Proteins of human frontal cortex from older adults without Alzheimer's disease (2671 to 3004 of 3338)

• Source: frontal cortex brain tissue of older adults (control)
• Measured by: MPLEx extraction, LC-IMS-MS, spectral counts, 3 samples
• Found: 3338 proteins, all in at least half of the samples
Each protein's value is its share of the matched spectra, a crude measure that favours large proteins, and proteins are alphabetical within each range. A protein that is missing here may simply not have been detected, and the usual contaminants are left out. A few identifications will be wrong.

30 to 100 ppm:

| gene name | accession | protein name |
| --- | --- | --- |
| AARSD1 | Q9BTE6 | Alanyl-tRNA editing protein Aarsd1 |
| ABHD17B | Q5VST6 | Alpha/beta hydrolase domain-containing protein 17B |
| ACSS3 | Q9H6R3 | Acyl-CoA synthetase short-chain family member 3, mitochondrial |
| ADAM10 | O14672 | Disintegrin and metalloproteinase domain-containing protein 10 |
| ADHFE1 | Q8IWW8 | Hydroxyacid-oxoacid transhydrogenase, mitochondrial |
| AKAP8 | O43823 | A-kinase anchor protein 8 |
| AKR1C2 | P52895 | Aldo-keto reductase family 1 member C2 |
| AKR1C3 | P42330 | Aldo-keto reductase family 1 member C3 |
| AMDHD2 | Q9Y303 | N-acetylglucosamine-6-phosphate deacetylase |
| ANKMY2 | Q8IV38 | Ankyrin repeat and MYND domain-containing protein 2 |
| ANKRD28 | O15084 | Serine/threonine-protein phosphatase 6 regulatory ankyrin repeat subunit A |
| ANP32E | Q9BTT0 | Acidic leucine-rich nuclear phosphoprotein 32 family member E |
| ANXA3 | P12429 | Annexin A3 |
| AP1S1 | P61966 | AP-1 complex subunit sigma-1A |
| AP3M1 | Q9Y2T2 | AP-3 complex subunit mu-1 |
| AP3S1 | Q92572 | AP-3 complex subunit sigma-1 |
| ARHGAP21 | Q5T5U3 | Rho GTPase-activating protein 21 |
| ARHGAP23 | Q9P227 | Rho GTPase-activating protein 23 |
| ARHGAP5 | Q13017 | Rho GTPase-activating protein 5 |
| ARHGEF12 | Q9NZN5 | Rho guanine nucleotide exchange factor 12 |
| ARHL2_HUMAN | ARHL2_HUMAN | Poly(ADP-ribose) glycohydrolase ARH3 |
| ARPP19/ENSA | P56211 | cAMP-regulated phosphoprotein 19 |
| ATAD1 | Q8NBU5 | Outer mitochondrial transmembrane helix translocase |
| ATG4B | Q9Y4P1 | Cysteine protease ATG4B |
| ATG5 | Q9H1Y0 | Autophagy protein 5 |
| ATP4A | P20648 | Potassium-transporting ATPase alpha chain 1 |
| ATP6V0D2 | Q8N8Y2 | V-type proton ATPase subunit d 2 |
| B2M | P61769 | Beta-2-microglobulin |
| BAX | Q07812 | Apoptosis regulator BAX |
| BCAP31 | P51572 | B-cell receptor-associated protein 31 |
| BCAS2 | O75934 | Pre-mRNA-splicing factor SPF27 |
| BCR | P11274 | Breakpoint cluster region protein |
| BLOC1S2 | Q6QNY1 | Biogenesis of lysosome-related organelles complex 1 subunit 2 |
| BORCS7 | Q96B45 | BLOC-1-related complex subunit 7 |
| BRCC3 | P46736 | Lys-63-specific deubiquitinase BRCC36 |
| BRE_HUMAN | BRE_HUMAN | BRCA1-A complex subunit BRE |
| BRINP2/BRINP3 | Q9C0B6 | BMP/retinoic acid-inducible neural-specific protein 2 |
| BSCL2 | Q96G97 | Seipin |
| C19orf25 | Q9UFG5 | UPF0449 protein C19orf25 |
| C43BP_HUMAN | C43BP_HUMAN | Collagen type IV alpha-3-binding protein |
| CACNA2D2 | Q9NY47 | Voltage-dependent calcium channel subunit alpha-2/delta-2 |
| CARHSP1 | Q9Y2V2 | Calcium-regulated heat-stable protein 1 |
| CARNS1 | A5YM72 | Carnosine synthase 1 |
| CBARP | Q8N350 | Voltage-dependent calcium channel beta subunit-associated regulatory protein |
| CCDC136 | Q96JN2 | Coiled-coil domain-containing protein 136 |
| CCDC28A | Q8IWP9 | Coiled-coil domain-containing protein 28A |
| CD99 | P14209 | CD99 antigen |
| CDC42SE2 | Q9NRR3 | CDC42 small effector protein 2 |
| CDK18 | Q07002 | Cyclin-dependent kinase 18 |
| CDKL5 | O76039 | Cyclin-dependent kinase-like 5 |
| CFH | P08603 | Complement factor H |
| CHCHD4 | Q8N4Q1 | Mitochondrial intermembrane space import and assembly protein 40 |
| CHDH | Q8NE62 | Choline dehydrogenase, mitochondrial |
| CLDN10 | P78369 | Claudin-10 |
| CLNS1A | P54105 | Methylosome subunit pICln |
| CLPB | Q9H078 | Mitochondrial disaggregase |
| COMMD8 | Q9NX08 | COMM domain-containing protein 8 |
| COX15 | Q7KZN9 | Heme A synthase COX15 |
| COX8A | P10176 | Cytochrome c oxidase subunit 8A, mitochondrial |
| CPNE2 | Q96FN4 | Copine-2 |
| CPTP | Q5TA50 | Ceramide-1-phosphate transfer protein |
| CSCL2_HUMAN | CSCL2_HUMAN | CSC1-like protein 2 |
| CSNK1G2 | P78368 | Casein kinase I isoform gamma-2 |
| CYGB | Q8WWM9 | Cytoglobin |
| CYTH3 | O43739 | Cytohesin-3 |
| DAP3 | P51398 | Small ribosomal subunit protein mS29 |
| DARS2 | Q6PI48 | Aspartate--tRNA ligase, mitochondrial |
| DDX42 | Q86XP3 | ATP-dependent RNA helicase DDX42 |
| DFNA5_HUMAN | DFNA5_HUMAN | Non-syndromic hearing impairment protein 5 |
| DGKE | P52429 | Diacylglycerol kinase epsilon |
| DGKQ | P52824 | Diacylglycerol kinase theta |
| DHX15 | O43143 | ATP-dependent RNA helicase DHX15 |
| DMWD | Q09019 | Dystrophia myotonica WD repeat-containing protein |
| DNAJC8 | O75937 | DnaJ homolog subfamily C member 8 |
| DOCK10 | Q96BY6 | Dedicator of cytokinesis protein 10 |
| DOHH | Q9BU89 | Deoxyhypusine hydroxylase |
| DTX3 | Q8N9I9 | Probable E3 ubiquitin-protein ligase DTX3 |
| DYNLT1 | P63172 | Dynein light chain Tctex-type 1 |
| EIF2B2 | P49770 | Translation initiation factor eIF2B subunit beta |
| EIF2B4 | Q9UI10 | Translation initiation factor eIF2B subunit delta |
| EIF3G | O75821 | Eukaryotic translation initiation factor 3 subunit G |
| EIF3H | O15372 | Eukaryotic translation initiation factor 3 subunit H |
| EIF3L | Q9Y262 | Eukaryotic translation initiation factor 3 subunit L |
| EMD | P50402 | Emerin |
| ENO3 | P13929 | Beta-enolase |
| EPM2A | O95278 | Laforin |
| ERBIN | Q96RT1 | Erbin |
| ETF1 | P62495 | Eukaryotic peptide chain release factor subunit 1 |
| FAM114A2 | Q9NRY5 | Protein FAM114A2 |
| FAM171A1 | Q5VUB5 | Protein FAM171A1 |
| FAU | P62861 | Ubiquitin-like FUBI-ribosomal protein eS30 fusion protein |
| FGF1 | P05230 | Fibroblast growth factor 1 |
| FLII | Q13045 | Protein flightless-1 homolog |
| FN1 | P02751 | Fibronectin |
| FNBP1 | Q96RU3 | Formin-binding protein 1 |
| FRMD4A | Q9P2Q2 | FERM domain-containing protein 4A |
| FRY | Q5TBA9 | Protein furry homolog |
| FUNDC1 | Q8IVP5 | FUN14 domain-containing protein 1 |
| FXR2 | P51116 | RNA-binding protein FXR2 |
| GADD45GIP1 | Q8TAE8 | Large ribosomal subunit protein mL64 |
| GAK | O14976 | Cyclin-G-associated kinase |
| GIGYF2 | Q6Y7W6 | GRB10-interacting GYF protein 2 |
| GMPR | P36959 | GMP reductase 1 |
| GOLGA3 | Q08378 | Golgin subfamily A member 3 |
| GOLPH3 | Q9H4A6 | Golgi phosphoprotein 3 |
| GOSR2 | O14653 | Golgi SNAP receptor complex member 2 |
| GRK5 | P34947 | G protein-coupled receptor kinase 5 |
| H2BC20P/H2BC19P | Q6DN03 | Putative histone H2B type 2-C |
| H2BC4/H2BC5/H2BC9/… | P62807 | Histone H2B type 1-C/E/F/G/I |
| HBG1/HBG2 | P69891 | Hemoglobin subunit gamma-1 |
| HECTD3 | Q5T447 | E3 ubiquitin-protein ligase HECTD3 |
| HMBS | P08397 | Porphobilinogen deaminase |
| HMGN3 | Q15651 | High mobility group nucleosome-binding domain-containing protein 3 |
| HNRNPAB | Q99729 | Heterogeneous nuclear ribonucleoprotein A/B |
| HSDL1 | Q3SXM5 | Inactive hydroxysteroid dehydrogenase-like protein 1 |
| HSP90AB2P | Q58FF8 | Putative heat shock protein HSP 90-beta 2 |
| HYCC2 | Q8IXS8 | Hyccin 2 |
| IDI1 | Q13907 | Isopentenyl-diphosphate Delta-isomerase 1 |
| IGBP1 | P78318 | Immunoglobulin-binding protein 1 |
| IGHG3 | P01860 | Immunoglobulin heavy constant gamma 3 |
| ISCA2 | Q86U28 | Iron-sulfur cluster assembly 2 homolog, mitochondrial |
| ITGB8 | P26012 | Integrin beta-8 |
| ITPK1 | Q13572 | Inositol-tetrakisphosphate 1-kinase |
| JAM3 | Q9BX67 | Junctional adhesion molecule C |
| KBTBD3 | Q8NAB2 | Kelch repeat and BTB domain-containing protein 3 |
| KCTD8 | Q6ZWB6 | BTB/POZ domain-containing protein KCTD8 |
| KHDRBS3 | O75525 | KH domain-containing, RNA-binding, signal transduction-associated protein 3 |
| LAMA5 | O15230 | Laminin subunit alpha-5 |
| LAMC1 | P11047 | Laminin subunit gamma-1 |
| LIN7C | Q9NUP9 | Protein lin-7 homolog C |
| LIPE | Q05469 | Hormone-sensitive lipase |
| LPCAT1 | Q8NF37 | Lysophosphatidylcholine acyltransferase 1 |
| LSM4 | Q9Y4Z0 | U6 snRNA-associated Sm-like protein LSm4 |
| LSM7 | Q9UK45 | U6 snRNA-associated Sm-like protein LSm7 |
| LSM8 | O95777 | U6 snRNA-associated Sm-like protein LSm8 |
| LUC7L3 | O95232 | Luc7-like protein 3 |
| LYSMD1 | Q96S90 | LysM and putative peptidoglycan-binding domain-containing protein 1 |
| M6PR | P20645 | Cation-dependent mannose-6-phosphate receptor |
| MAIP1 | Q8WWC4 | m-AAA protease-interacting protein 1, mitochondrial |
| MAP7D2 | Q96T17 | MAP7 domain-containing protein 2 |
| MBNL1/MBNL2 | Q9NR56 | Muscleblind-like protein 1 |
| MCF2L | O15068 | Guanine nucleotide exchange factor DBS |
| MCM8 | Q9UJA3 | DNA helicase MCM8 |
| MECP2 | P51608 | Methyl-CpG-binding protein 2 |
| MEMO1 | Q9Y316 | Protein MEMO1 |
| MICU1 | Q9BPX6 | Calcium uptake protein 1, mitochondrial |
| MIX23 | Q4VC31 | Protein MIX23 |
| MLC1 | Q15049 | Membrane protein MLC1 |
| MLEC | Q14165 | Malectin |
| MLST8 | Q9BVC4 | Target of rapamycin complex subunit LST8 |
| MOCS2 | O96007 | Molybdopterin synthase catalytic subunit |
| MOCS3 | O95396 | Adenylyltransferase and sulfurtransferase MOCS3 |
| MPP3 | Q13368 | MAGUK p55 subfamily member 3 |
| MRI1 | Q9BV20 | Methylthioribose-1-phosphate isomerase |
| MRPL1 | Q9BYD6 | Large ribosomal subunit protein uL1m |
| MRPL53 | Q96EL3 | Large ribosomal subunit protein mL53 |
| MRPS17 | Q9Y2R5 | Small ribosomal subunit protein uS17m |
| MRPS18B | Q9Y676 | Small ribosomal subunit protein mS40 |
| MRPS30 | Q9NP92 | Large ribosomal subunit protein mL65 |
| MRPS35 | P82673 | Small ribosomal subunit protein mS35 |
| MSI2 | Q96DH6 | RNA-binding protein Musashi homolog 2 |
| MT-ATP8 | P03928 | ATP synthase F(0) complex subunit 8 |
| MT-ND2 | P03891 | NADH-ubiquinone oxidoreductase chain 2 |
| MT3 | P25713 | Metallothionein-3 |
| MVK | Q03426 | Mevalonate kinase |
| MYCBP2 | O75592 | E3 ubiquitin-protein ligase MYCBP2 |
| MYDGF | Q969H8 | Myeloid-derived growth factor |
| NBAS | A2RRP1 | NBAS subunit of NRZ tethering complex |
| NBPF7P | P0C2Y1 | Putative NBPF family member NBPF7 |
| NSDHL | Q15738 | Sterol-4-alpha-carboxylate 3-dehydrogenase, decarboxylating |
| NT5DC1 | Q5TFE4 | 5'-nucleotidase domain-containing protein 1 |
| NUBP2 | Q9Y5Y2 | Cytosolic Fe-S cluster assembly factor NUBP2 |
| NUBPL | Q8TB37 | Iron-sulfur cluster transfer protein NUBPL |
| NUDT10/NUDT11/NUDT3/… | Q8NFP7 | Diphosphoinositol polyphosphate phosphohydrolase 3-alpha |
| NUFIP2 | Q7Z417 | FMR1-interacting protein NUFIP2 |
| NUP214 | P35658 | Nuclear pore complex protein Nup214 |
| NUP54 | Q7Z3B4 | Nucleoporin p54 |
| OLFM3 | Q96PB7 | Noelin-3 |
| ORM1 | P02763 | Alpha-1-acid glycoprotein 1 |
| OSCP1 | Q8WVF1 | Protein OSCP1 |
| OSGEP | Q9NPF4 | tRNA N6-adenosine threonylcarbamoyltransferase |
| OXSM | Q9NWU1 | 3-oxoacyl-[acyl-carrier-protein] synthase, mitochondrial |
| PAM16 | Q9Y3D7 | Mitochondrial import inner membrane translocase subunit TIM16 |
| PARVA | Q9NVD7 | Alpha-parvin |
| PCBD1 | P61457 | Pterin-4-alpha-carbinolamine dehydratase |
| PCYOX1L | Q8NBM8 | Prenylcysteine oxidase 1-like |
| PCYT1A | P49585 | Choline-phosphate cytidylyltransferase A |
| PDK1 | Q15118 | [Pyruvate dehydrogenase (acetyl-transferring)] kinase isozyme 1, mitochondrial |
| PHYHD1 | Q5SRE7 | Phytanoyl-CoA dioxygenase domain-containing protein 1 |
| PIR | O00625 | Pirin |
| PITPNC1 | Q9UKF7 | Cytoplasmic phosphatidylinositol transfer protein 1 |
| PITPNM1 | O00562 | Membrane-associated phosphatidylinositol transfer protein 1 |
| PLA2G6 | O60733 | 85/88 kDa calcium-independent phospholipase A2 |
| PLCB3 | Q01970 | 1-phosphatidylinositol 4,5-bisphosphate phosphodiesterase beta-3 |
| PLEKHB1 | Q9UF11 | Pleckstrin homology domain-containing family B member 1 |
| PLEKHO2 | Q8TD55 | Pleckstrin homology domain-containing family O member 2 |
| PLXND1 | Q9Y4D7 | Plexin-D1 |
| PMP2 | P02689 | Myelin P2 protein |
| PNMA8B | Q9ULN7 | Paraneoplastic antigen-like protein 8B |
| PNPT1 | Q8TCS8 | Polyribonucleotide nucleotidyltransferase 1, mitochondrial |
| PODXL2 | Q9NZ53 | Podocalyxin-like protein 2 |
| POTEJ | P0CG39 | POTE ankyrin domain family member J |
| PPIC | P45877 | Peptidyl-prolyl cis-trans isomerase C |
| PPP1R14A | Q96A00 | Protein phosphatase 1 regulatory subunit 14A |
| PPP1R14B | Q96C90 | Protein phosphatase 1 regulatory subunit 14B |
| PPP1R16B | Q96T49 | Protein phosphatase 1 regulatory inhibitor subunit 16B |
| PPP2R5B | Q15173 | Serine/threonine-protein phosphatase 2A 56 kDa regulatory subunit beta isoform |
| PRDX4 | Q13162 | Peroxiredoxin-4 |
| PRRC2C | Q9Y520 | Protein PRRC2C |
| PTCD3 | Q96EY7 | Small ribosomal subunit protein mS39 |
| PTEN | P60484 | Phosphatidylinositol 3,4,5-trisphosphate 3-phosphatase and dual-specificity protein phosphatase PTEN |
| PTP4A1/PTP4A2 | Q93096 | Protein tyrosine phosphatase type IVA 1 |
| PTPMT1 | Q8WUK0 | Phosphatidylglycerophosphatase and protein-tyrosine phosphatase 1 |
| PTPN9 | P43378 | Tyrosine-protein phosphatase non-receptor type 9 |
| RAB24 | Q969Q5 | Ras-related protein Rab-24 |
| RAB31 | Q13636 | Ras-related protein Rab-31 |
| RAB8A | P61006 | Ras-related protein Rab-8A |
| RABGEF1 | Q9UJ41 | Rab5 GDP/GTP exchange factor |
| RALBP1 | Q15311 | RalA-binding protein 1 |
| RALY | Q9UKM9 | RNA-binding protein Raly |
| RASA2 | Q15283 | Ras GTPase-activating protein 2 |
| RASAL2 | Q9UJF2 | Ras GTPase-activating protein nGAP |
| RBM10 | P98175 | RNA-binding protein 10 |
| RBM14 | Q96PK6 | RNA-binding protein 14 |
| RBSN | Q9H1K0 | Rabenosyn-5 |
| RCAN1 | P53805 | Calcipressin-1 |
| RETREG1 | Q9H6L5 | Reticulophagy regulator 1 |
| RGS7BP | Q6MZT1 | Regulator of G-protein signaling 7-binding protein |
| RHBDD2 | Q6NTF9 | Rhomboid domain-containing protein 2 |
| RILPL1 | Q5EBL4 | RILP-like protein 1 |
| RLBP1 | P12271 | Retinaldehyde-binding protein 1 |
| RMND1 | Q9NWS8 | Required for meiotic nuclear division protein 1 homolog |
| RNASET2 | O00584 | Ribonuclease T2 |
| ROBO2 | Q9HCK4 | Roundabout homolog 2 |
| RPL15 | P61313 | Large ribosomal subunit protein eL15 |
| RPL24 | P83731 | Large ribosomal subunit protein eL24 |
| RPL35 | P42766 | Large ribosomal subunit protein uL29 |
| RPL36 | Q9Y3U8 | Large ribosomal subunit protein eL36 |
| RPL5 | P46777 | Large ribosomal subunit protein uL18 |
| RPLP1 | P05386 | Large ribosomal subunit protein P1 |
| RPS20 | P60866 | Small ribosomal subunit protein uS10 |
| RPS6 | P62753 | Small ribosomal subunit protein eS6 |
| RRAGA/RRAGB | Q7L523 | Ras-related GTP-binding protein A |
| RRM2B | Q7LG56 | Ribonucleoside-diphosphate reductase subunit M2 B |
| RTN4IP1 | Q8WWV3 | NAD(P)H oxidoreductase RTN4IP1, mitochondrial |
| RUNDC3A | Q59EK9 | RUN domain-containing protein 3A |
| SCRN3 | Q0VDG4 | Secernin-3 |
| SCYL2 | Q6P3W7 | SCY1-like protein 2 |
| SEC16A | O15027 | Protein transport protein Sec16A |
| SEC23IP | Q9Y6Y8 | SEC23-interacting protein |
| SELENOF | O60613 | Selenoprotein F |
| SERPINC1 | P01008 | Antithrombin-III |
| SF3A2 | Q15428 | Splicing factor 3A subunit 2 |
| SF3A3 | Q12874 | Splicing factor 3A subunit 3 |
| SF3B2 | Q13435 | Splicing factor 3B subunit 2 |
| SF3B4 | Q15427 | Splicing factor 3B subunit 4 |
| SFN | P31947 | 14-3-3 protein sigma |
| SGSM1 | Q2NKQ1 | Small G protein signaling modulator 1 |
| SHISA4 | Q96DD7 | Protein shisa-4 |
| SIK3 | Q9Y2K2 | Serine/threonine-protein kinase SIK3 |
| SIRPB1 | O00241 | Signal-regulatory protein beta-1 |
| SIRT5 | Q9NXA8 | NAD-dependent protein deacylase sirtuin-5, mitochondrial |
| SKIV2_HUMAN | SKIV2_HUMAN | Helicase SKI2W |
| SLC1A6 | P48664 | Excitatory amino acid transporter 4 |
| SLC25A40 | Q8TBP6 | Mitochondrial glutathione transporter SLC25A40 |
| SLC25A42 | Q86VD7 | Mitochondrial coenzyme A transporter SLC25A42 |
| SLC2A1 | P11166 | Solute carrier family 2, facilitated glucose transporter member 1 |
| SLC9A1 | P19634 | Sodium/hydrogen exchanger 1 |
| SMPD3 | Q9NY59 | Sphingomyelin phosphodiesterase 3 |
| SNAPIN | O95295 | SNARE-associated protein Snapin |
| SNRPD3 | P62318 | Small nuclear ribonucleoprotein Sm D3 |
| SNTB1 | Q13884 | Beta-1-syntrophin |
| SNX15 | Q9NRS6 | Sorting nexin-15 |
| SOD3 | P08294 | Extracellular superoxide dismutase [Cu-Zn] |
| SPAG9 | O60271 | C-Jun-amino-terminal kinase-interacting protein 4 |
| SRP68 | Q9UHB9 | Signal recognition particle subunit SRP68 |
| SRR | Q9GZT4 | Serine racemase |
| SRSF4 | Q08170 | Serine/arginine-rich splicing factor 4 |
| SRSF9 | Q13242 | Serine/arginine-rich splicing factor 9 |
| STAU1 | O95793 | Double-stranded RNA-binding protein Staufen homolog 1 |
| STRIP1 | Q5VSL9 | Striatin-interacting protein 1 |
| SYAP1 | Q96A49 | Synapse-associated protein 1 |
| SYNJ2BP | P57105 | Synaptojanin-2-binding protein |
| TBC1D15 | Q8TC07 | TBC1 domain family member 15 |
| TBL1XR1 | Q9BZK7 | F-box-like/WD repeat-containing protein TBL1XR1 |
| TFRC | P02786 | Transferrin receptor protein 1 |
| TGFBI | Q15582 | Transforming growth factor-beta-induced protein ig-h3 |
| TIA1 | P31483 | Cytotoxic granule associated RNA binding protein TIA1 |
| TMEM163 | Q8TC26 | Transmembrane protein 163 |
| TMEM205 | Q6UW68 | Transmembrane protein 205 |
| TMEM33 | P57088 | Transmembrane protein 33 |
| TMOD3 | Q9NYL9 | Tropomodulin-3 |
| TNIK | Q9UKE5 | TRAF2 and NCK-interacting protein kinase |
| TNPO1 | Q92973 | Transportin-1 |
| TOMM34 | Q15785 | Mitochondrial import receptor subunit TOM34 |
| TOR1A | O14656 | Torsin-1A |
| TRA2B | P62995 | Transformer-2 protein homolog beta |
| TRAPPC1 | Q9Y5R8 | Trafficking protein particle complex subunit 1 |
| TRAPPC11 | Q7Z392 | Trafficking protein particle complex subunit 11 |
| TRAPPC2/TRAPPC2B | P0DI81 | Trafficking protein particle complex subunit 2 |
| TRAPPC9 | Q96Q05 | Trafficking protein particle complex subunit 9 |
| TRMT112 | Q9UI30 | Multifunctional methyltransferase subunit TRM112-like protein |
| TSC1 | Q92574 | Hamartin |
| TSC22D2 | O75157 | TSC22 domain family protein 2 |
| TSPAN7 | P41732 | Tetraspanin-7 |
| TSR2 | Q969E8 | Pre-rRNA-processing protein TSR2 homolog |
| TTC9C | Q8N5M4 | Tetratricopeptide repeat protein 9C |
| TTLL12 | Q14166 | Tubulin--tyrosine ligase-like protein 12 |
| TTN | Q8WZ42 | Titin |
| TYMP | P19971 | Thymidine phosphorylase |
| TYRO3 | Q06418 | Tyrosine-protein kinase receptor TYRO3 |
| UBE2A/UBE2B | P49459 | Ubiquitin-conjugating enzyme E2 A |
| UBE2H | P62256 | Ubiquitin-conjugating enzyme E2 H |
| UBE2L6 | O14933 | Ubiquitin/ISG15-conjugating enzyme E2 L6 |
| UBE4B | O95155 | Ubiquitin conjugation factor E4 B |
| UBXN7 | O94888 | UBX domain-containing protein 7 |
| UCHL3 | P15374 | Ubiquitin carboxyl-terminal hydrolase isozyme L3 |
| ULK3 | Q6PHR2 | Serine/threonine-protein kinase ULK3 |
| UNK | Q9C0B0 | RING finger protein unkempt homolog |
| UQCC6 | Q69YU5 | Ubiquinol-cytochrome c reductase complex assembly factor 6 |
| UQCR11 | O14957 | Cytochrome b-c1 complex subunit 10 |
| USP32 | Q8NFA0 | Ubiquitin carboxyl-terminal hydrolase 32 |
| VKIND_HUMAN | VKIND_HUMAN | Protein very KIND {ECO:0000305} |
| VPS33B | Q9H267 | Vacuolar protein sorting-associated protein 33B |
| VTI1A | Q96AJ9 | Vesicle transport through interaction with t-SNAREs homolog 1A |
| WDFY3 | Q8IZQ1 | WD repeat and FYVE domain-containing protein 3 |
| WDR26 | Q9H7D7 | WD repeat-containing protein 26 |
| WDR82 | Q6UXN9 | WD repeat-containing protein 82 |
| WIPF2 | Q8TF74 | WAS/WASL-interacting protein family member 2 |
| YLPM1 | P49750 | YLP motif-containing protein 1 |
| ZC2HC1A | Q96GY0 | Zinc finger C2HC domain-containing protein 1A |
| ZC3H7B | Q9UGR2 | Zinc finger CCCH domain-containing protein 7B |
| ZFYVE21 | Q9BQ24 | Zinc finger FYVE domain-containing protein 21 |
| ZYG11B | Q9C0D3 | Protein zyg-11 homolog B |